DASH complex subunit DAD1 (DAD1), Saccharomyces cerevisiae

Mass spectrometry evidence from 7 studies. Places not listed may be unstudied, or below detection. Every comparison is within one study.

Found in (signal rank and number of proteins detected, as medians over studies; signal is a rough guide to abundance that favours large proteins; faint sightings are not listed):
cultured cells; rank 2400 of 4100 (5 studies, 2100 to 2800)

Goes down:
two-compartment scale-down system with glucose gradients vs single well-mixed chemostat [glucose-limited chemostat cultures of Saccharomyces cerevisiae CEN.PK113-7D]: 1.6-fold (n=18)

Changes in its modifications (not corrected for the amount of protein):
S89 phosphorylation (Q12248): nitrogen starvation vs exponential growth, wild type [Saccharomyces cerevisiae wild-type cells grown in synthetic dextrose complete medium]: 1.5-fold lower (n=6)